# Phospholipid species in human MDA-MB-231 breast cancer cells after 3 µM iron(III)-salophene complex 1

MDA-MB-231 triple-negative breast cancer cells were exposed for 2 h to 3 µM of iron(III)-salophene complex 1 or to DMSO vehicle, and molecular species of PC and PE were quantified by targeted UPLC-MS/MS. The complex is an iron-containing anticancer compound that catalyses redox cycling and oxidation of polyunsaturated fatty acids in membrane phospholipids, a hallmark of ferroptosis.

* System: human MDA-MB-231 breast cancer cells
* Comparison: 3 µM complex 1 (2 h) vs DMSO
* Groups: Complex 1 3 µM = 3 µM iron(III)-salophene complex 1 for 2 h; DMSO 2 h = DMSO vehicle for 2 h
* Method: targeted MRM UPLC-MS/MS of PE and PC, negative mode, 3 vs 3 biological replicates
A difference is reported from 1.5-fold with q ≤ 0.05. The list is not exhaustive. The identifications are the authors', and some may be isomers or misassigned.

Of 77 compounds compared, 1 was higher and 5 lower in “Complex 1 3 µM” than in “DMSO 2 h”.

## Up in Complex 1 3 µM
molecule,factor
PE 16:0_18:0,1.5-fold

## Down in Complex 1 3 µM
metabolite,factor
PC 18:1_20:5,1.9-fold
PC 16:0_22:6,1.8-fold
PC 18:1_22:6,1.8-fold
PC 18:0_22:6,1.6-fold
PC 18:2_22:5,1.6-fold

The species that decrease are PCs carrying very long polyunsaturated chains such as docosahexaenoic (22:6), eicosapentaenoic (20:5) and docosapentaenoic (22:5) acid, while a fully saturated PE (16:0_18:0) rises. This is consistent with oxidative loss of polyunsaturated species shifting the relative composition toward saturated ones.